MET13, Methylenetetrahydrofolate reductase in Candida albicans

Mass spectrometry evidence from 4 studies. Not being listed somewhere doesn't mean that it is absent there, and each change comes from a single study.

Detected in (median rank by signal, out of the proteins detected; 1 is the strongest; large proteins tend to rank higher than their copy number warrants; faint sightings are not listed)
- cultured cells	rank 940 of 3600 (3 studies, 340 to 1300)
- bone marrow-derived macrophages (Mus musculus with Candida albicans)	rank 3500 of 9300 (1 study)

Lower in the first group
- YNB-NAG vs YNB minimal medium [Candida albicans SC5314 cells]: 1.6x (n=4)
- Lee medium vs YNB minimal medium [Candida albicans SC5314 cells]: 2.8x (n=4)
- Spider medium vs YNB minimal medium [Candida albicans SC5314 cells]: 7.6x (n=4)
- gid5 deletion vs wild type [Candida albicans cells]: 1.8x (n=3)